# Homo sapiens Plasma membrane ascorbate-dependent reductase CYBRD1 (CYBRD1) (entries 1 to 214 of 428)

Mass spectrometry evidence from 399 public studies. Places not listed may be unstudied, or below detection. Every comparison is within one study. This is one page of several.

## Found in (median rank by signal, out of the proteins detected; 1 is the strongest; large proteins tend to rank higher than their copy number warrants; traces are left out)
blood — no. 56 of 3400 (1 study)
infected red blood cells (Plasmodium falciparum with Homo sapiens) — no. 95 of 1900 (1 study)
anterior lens capsule — no. 190 of 5500 (1 study)
left ventricle myocardium — no. 250 of 2800 (1 study)
cultured adipocytes — no. 500 of 6000 (1 study)
temporal artery — no. 450 of 4200 (1 study)
skin tumor — no. 730 of 6500 (1 study)
aortic smooth muscle cells — no. 720 of 5300 (1 study)
thoracic aorta — no. 830 of 6800 (1 study)
articular chondrocytes — no. 650 of 4000 (2 studies, 240 to 1100)
melanoma tumor — no. 540 of 2700 (1 study)
intestinal organoid monolayers (Homo sapiens with microbial community) — no. 860 of 6300 (1 study)
brown adipocytes — no. 600 of 3100 (1 study)
iris — no. 580 of 2800 (1 study)
occipital artery — no. 740 of 4200 (1 study)
olfactory bulb — no. 660 of 3300 (1 study)
femoral artery — no. 720 of 3600 (1 study)
ovary — no. 720 of 3600 (2 studies, 660 to 790)
gingival fibroblasts (Homo sapiens with Human alphaherpesvirus 1) — no. 870 of 5200 (1 study)
skin — no. 850 of 4700 (5 studies, 410 to 1400)
coronary artery smooth muscle cells — no. 740 of 3600 (2 studies, 600 to 890)
pancreatic stroma — no. 580 of 2000 (1 study)
breast tumor — no. 890 of 4600 (3 studies, 540 to 980)
intestine — no. 680 of 2400 (2 studies, 480 to 870)
muscle-tendon tissue — no. 770 of 3000 (1 study)
red blood cells — no. 390 of 740 (2 studies, 270 to 520)
jejunal enterocytes — no. 1100 of 6200 (1 study)
breast — no. 960 of 4200 (2 studies, 450 to 1500)
small intestine epithelium — no. 440 of 890 (1 study)
dermal fibroblasts — no. 1100 of 5700 (9 studies, middle half 740 to 1900)
infrarenal aorta — no. 760 of 2300 (1 study)
alveoli — no. 590 of 1400 (1 study)
aortic valve — no. 1000 of 3800 (1 study)
glomeruli — no. 1000 of 3400 (2 studies, 480 to 1500)
mitral valve — no. 930 of 3000 (1 study)
fibroblasts — no. 1200 of 4700 (3 studies, 620 to 1700)
subcutaneous adipose tissue — no. 1100 of 3900 (3 studies, 990 to 1500)
skin fibroblasts — no. 1200 of 4400 (7 studies, 580 to 2400)
ileal surface epithelium — no. 600 of 1100 (1 study)
fibroblastic foci — no. 960 of 2700 (1 study)
brainstem — no. 1200 of 4000 (1 study)
olfactory mucosa — no. 1100 of 3300 (1 study)
SGBS preadipocytes — no. 990 of 2600 (1 study)
meninges — no. 1100 of 3100 (1 study)
iPSC-derived astrocytes — no. 1700 of 6800 (4 studies, 1100 to 2600)
MFM223 and MDA-MB-231 cells — no. 1700 of 6900 (1 study)
lung — no. 1300 of 3900 (8 studies, middle half 880 to 1500)
carotid atherosclerotic plaque — no. 1100 of 3000 (2 studies, 1100 to 1200)
temporal cortex — no. 1400 of 4800 (2 studies, 1200 to 1700)
myotubes — no. 1300 of 3700 (2 studies, 1100 to 1400)
kidney tubules — no. 1500 of 5000 (1 study)
substantia nigra — no. 1500 of 5000 (2 studies, 790 to 2300)
urine — no. 1000 of 2100 (4 studies, 910 to 1600)
thyroid gland — no. 1400 of 4100 (2 studies, 860 to 1900)
exocrine pancreas — no. 1700 of 5800 (2 studies, 1500 to 1800)
white matter — no. 1300 of 3600 (1 study)
CaOV3 cells — no. 1600 of 5000 (1 study)
oral squamous cell carcinoma — no. 1500 of 4600 (1 study)
cardiac fibroblasts — no. 1400 of 3900 (1 study)
spleen — no. 1300 of 3200 (1 study)
colon submucosa/wall — no. 1300 of 3000 (1 study)
ileum — no. 1400 of 3500 (1 study)
valve interstitial cells — no. 2100 of 7600 (1 study)
3D bone model — no. 1400 of 3300 (1 study)
colon — no. 1800 of 5600 (2 studies, 980 to 2700)
visceral adipose tissue — no. 1200 of 2300 (1 study)
SNU-387 cells — no. 2000 of 6300 (2 studies, 1500 to 2500)
H226 cells — no. 1400 of 3100 (1 study)
blood neutrophils — no. 1600 of 4000 (7 studies, 990 to 2900)
intermediate monocytes — no. 1600 of 4100 (1 study)
HFF-1 cells — no. 1800 of 4700 (4 studies, 1100 to 2300)
synovial membrane — no. 2200 of 7000 (1 study)
soleus muscle — no. 1500 of 3600 (1 study)
thrombus — no. 1200 of 2300 (1 study)
lung tumor — no. 2100 of 6600 (3 studies, 2100 to 2400)
thyroid — no. 1200 of 2100 (2 studies, 1100 to 1300)
cholangiocytes — no. 2300 of 7500 (1 study)
colorectal tumor — no. 2700 of 10000 (1 study)
kidney — no. 2000 of 5400 (2 studies, 910 to 3000)
right atrial appendage — no. 1700 of 3900 (1 study)
skeletal muscle myotubes — no. 1600 of 3400 (2 studies, 1200 to 2000)
foreskin fibroblasts — no. 1500 of 3000 (3 studies, 1500 to 4000)
K029A cells — no. 2200 of 6600 (1 study)
interventricular septum — no. 2100 of 5400 (1 study)
mural thrombus — no. 1200 of 1700 (1 study)
trigeminal ganglion — no. 1300 of 2300 (1 study)
synovial fibroblasts — no. 1300 of 2200 (1 study)
iPSC-derived cardioids — no. 1900 of 4600 (1 study)
HFF-1 cells (Homo sapiens with Monkeypox virus) — no. 1600 of 3000 (1 study)
liver metastasis — no. 2400 of 7000 (1 study)
PSN1 cells — no. 2700 of 8900 (1 study)
meibomian gland carcinoma cells — no. 1800 of 3800 (1 study)
skull — no. 2100 of 5100 (1 study)
cerebellum — no. 1800 of 3700 (2 studies, 1400 to 2200)
CA1 region of hippocampus — no. 2200 of 5300 (1 study)
SK-OV-3 cells — no. 2100 of 4900 (1 study)
KGN cells — no. 2000 of 4600 (2 studies, 1600 to 2400)
hepatic stellate cells — no. 2400 of 6400 (1 study)
Tig120 fibroblasts — no. 1800 of 3500 (1 study)
SW480 cells — no. 2500 of 6900 (5 studies, 620 to 3100)
epithelium overlying fibroblastic foci — no. 1500 of 2500 (1 study)
melanoma — no. 2400 of 6100 (2 studies, 700 to 4000)
brain — no. 2100 of 4700 (3 studies, 1000 to 2800)
IMR-90 cells — no. 2600 of 7500 (1 study)
neutrophils — no. 1700 of 3100 (4 studies, 1400 to 2200)
high-grade glioma — no. 1500 of 2300 (1 study)
pancreas — no. 2200 of 5400 (4 studies, 1100 to 3000)
MDA-MB-231 cells — no. 2600 of 7000 (7 studies, 1500 to 5200)
myocardium — no. 2400 of 6000 (1 study)
DKFZ-BT66 cells — no. 2400 of 5700 (1 study)
SW1990 cells — no. 2700 of 7000 (1 study)
left atrium — no. 2300 of 5300 (1 study)
microglia — no. 2700 of 7200 (1 study)
heart — no. 2100 of 4400 (2 studies, 1300 to 2900)
right atrium — no. 2300 of 5200 (2 studies, 1700 to 2900)
MIA PaCa-2 cells — no. 2700 of 6800 (3 studies, 2500 to 4200)
HFF-1 cells (Homo sapiens with Human betaherpesvirus 5) — no. 2300 of 5100 (1 study)
myoblasts — no. 1900 of 3400 (1 study)
craniopharyngioma — no. 2000 of 3600 (1 study)
low-density neutrophils — no. 1800 of 3100 (1 study)
small airway — no. 1700 of 2600 (1 study)
A2780 cells — no. 2600 of 6300 (2 studies, 1900 to 3400)
H460 cells — no. 2700 of 6500 (1 study)
MD55A3 cells — no. 2900 of 7700 (1 study)
adrenal gland — no. 2800 of 6900 (2 studies, 2000 to 3600)
leukemic stem/progenitor cells — no. 3000 of 7800 (1 study)
bronchoalveolar lavage fluid — no. 2300 of 4600 (1 study)
entorhinal cortex — no. 2400 of 4800 (1 study)
hippocampus — no. 2200 of 4200 (3 studies, 1800 to 2400)
WI-38 cells — no. 1700 of 2500 (1 study)
peripheral blood mononuclear cells — no. 2800 of 6600 (1 study)
frontal cortex — no. 2600 of 5500 (2 studies, 2000 to 3100)
pancreatic islets — no. 2900 of 6900 (1 study)
BT-549 cells — no. 3000 of 7000 (1 study)
left ventricle — no. 2700 of 5600 (4 studies, 2500 to 2900)
myoblasts (Homo sapiens with Zika virus) — no. 2100 of 3300 (1 study)
RH36 cells — no. 2400 of 4300 (1 study)
CHME3 cells — no. 2300 of 3800 (1 study)
HPNE cells — no. 2600 of 4900 (1 study)
RERF-LC-KJ cells — no. 2100 of 3300 (1 study)
N/TERT-1 keratinocytes — no. 3100 of 6900 (1 study)
honeycomb cyst airway — no. 2200 of 3500 (1 study)
metastatic pancreatic ductal adenocarcinoma tumor — no. 3100 of 7000 (1 study)
HEL cells — no. 2800 of 5500 (1 study)
iPSC-derived microglia — no. 2700 of 5000 (2 studies, 1700 to 3600)
heart left ventricle — no. 2900 of 5600 (2 studies, 2100 to 3600)
glioblastoma cells — no. 3300 of 7200 (3 studies, 1400 to 3800)
BJ-5ta cells — no. 3100 of 6400 (1 study)
HMEC-1 cells — no. 2300 of 3300 (1 study)
cardiac microtissue — no. 2300 of 3300 (1 study)
liver — no. 2800 of 5000 (4 studies, 2500 to 3200)
head and neck squamous cell carcinoma tumor — no. 3800 of 9200 (1 study)
Capan-2 cells — no. 2800 of 4900 (1 study)
mesenchymal stem cells — no. 3300 of 6800 (3 studies, 830 to 4800)
choroid plexus organoids — no. 3200 of 6300 (1 study)
kidney tubular epithelial cells — no. 3900 of 9200 (1 study)
A549 cells — no. 3600 of 7900 (7 studies, 2400 to 6100)
pancreatic neuroendocrine neoplasm — no. 3400 of 7000 (1 study)
tonsil — no. 2900 of 5000 (1 study)
liver spheroids — no. 3200 of 5900 (1 study)
BLM cells — no. 3600 of 7700 (1 study)
ovarian tumor — no. 3600 of 7300 (3 studies, 1400 to 3700)
skull bone marrow — no. 2800 of 4300 (1 study)
KURAMOCHI cells — no. 3000 of 5100 (1 study)
monocytes — no. 2600 of 3900 (1 study)
mesangial cells — no. 3500 of 6800 (1 study)
nasal mucosa — no. 2700 of 4000 (1 study)
pancreatic tumor — no. 3900 of 8200 (2 studies, 2900 to 4800)
iPSC-derived retinal pigment epithelium — no. 3700 of 7600 (1 study)
exocrine pancreas parenchyma — no. 3300 of 5900 (1 study)
liver endothelial cells — no. 4000 of 8400 (1 study)
colorectal adenoma — no. 3200 of 5200 (2 studies)
SK-MEL-147 cells — no. 3900 of 8000 (1 study)
tumor — no. 3500 of 6200 (1 study)
ARPE-19 cells — no. 3600 of 6600 (2 studies, 3000 to 4300)
mobilized peripheral blood CD34+ cells — no. 4100 of 8300 (1 study)
T47D cells — no. 3700 of 6900 (1 study)
pericytes — no. 3600 of 6500 (1 study)
colon mucosa — no. 3200 of 4900 (1 study)
vertebra — no. 3400 of 5700 (1 study)
OVSAHO cells — no. 3200 of 5000 (1 study)
A431 cells — no. 4100 of 7900 (1 study)
testis — no. 3500 of 5700 (1 study)
colon organoids — no. 3800 of 6800 (1 study)
RD cells — no. 4000 of 7700 (2 studies, 3200 to 4900)
SK-MEL-2 cells — no. 3700 of 6600 (1 study)
ES-2 cells — no. 3200 of 4800 (1 study)
A549 cells (Homo sapiens with Influenza A virus) — no. 4300 of 8800 (2 studies, 4100 to 4600)
pericytes (Homo sapiens with Human immunodeficiency virus 1 with Severe acute respiratory syndrome coronavirus 2) — no. 3800 of 6500 (1 study)
pericytes (Homo sapiens with Severe acute respiratory syndrome coronavirus 2) — no. 3800 of 6500 (1 study)
U-87 MG cells — no. 4000 of 7400 (1 study)
A549-ACE2 cells — no. 3800 of 6300 (1 study)
HUVEC — no. 4500 of 8900 (2 studies, 4400 to 4600)
aortic endothelial cells — no. 4400 of 8600 (1 study)
cervical squamous cell carcinoma cells — no. 3800 of 6300 (1 study)
EA.hy926 cells — no. 4300 of 7900 (2 studies, 2400 to 6200)
THP-1 cells — no. 3800 of 6200 (1 study)
A549-ACE2 cells (Homo sapiens with Severe acute respiratory syndrome coronavirus 2) — no. 3900 of 6300 (1 study)
HMy2.C1R cells — no. 4400 of 7700 (1 study)
proximal tubular epithelial cells — no. 4000 of 6400 (1 study)
cardiac endothelial cells — no. 4600 of 8400 (1 study)
MCF10A cells — no. 4200 of 7200 (3 studies, 1500 to 5300)
placenta barrier model — no. 4200 of 7000 (1 study)
sperm — no. 4100 of 6800 (2 studies, 2700 to 5600)
MV4-11 cells — no. 4300 of 7400 (3 studies, 3200 to 5100)
cerebral cortex — no. 4000 of 6100 (2 studies, 3200 to 4700)
LM2 cells — no. 4400 of 7400 (1 study)
kidney tubulointerstitium — no. 4200 of 6800 (1 study)
OV231 cells — no. 4300 of 7200 (1 study)
jejunal mucosa — no. 4200 of 6400 (1 study)
endothelial colony forming cells — no. 4700 of 8300 (1 study)
WM239A cells — no. 4400 of 7200 (1 study)
osteoblasts — no. 4400 of 7100 (1 study)
HEK293 cells — no. 4700 of 8100 (3 studies, 4700 to 7100)